# DKK3 (Sus scrofa dickkopf homolog 3 (Xenopus laevis) (DKK3), mRNA.), Sus scrofa [A0A5G2QGW8]

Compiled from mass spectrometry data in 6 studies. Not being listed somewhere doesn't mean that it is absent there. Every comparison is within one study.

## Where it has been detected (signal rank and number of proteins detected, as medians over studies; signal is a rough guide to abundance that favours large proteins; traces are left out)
cerebrospinal fluid — #56 of 740 (1 study)
left atrium — #1200 of 5200 (1 study)
right atrium — #1400 of 5200 (1 study)
granulosa cells — #1400 of 4300 (1 study)
anterior pituitary cells — #2200 of 6400 (1 study)
pituitary gland — #2300 of 6400 (1 study)
cerebral cortex — #2500 of 4600 (1 study)
left ventricle — #3000 of 5000 (1 study)
caudate nucleus — #3100 of 5100 (1 study)
lung — #4300 of 6100 (1 study)

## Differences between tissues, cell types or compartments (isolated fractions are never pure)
right atrium vs right ventricle — heart tissue biopsies of pigs — 130x higher (n=3)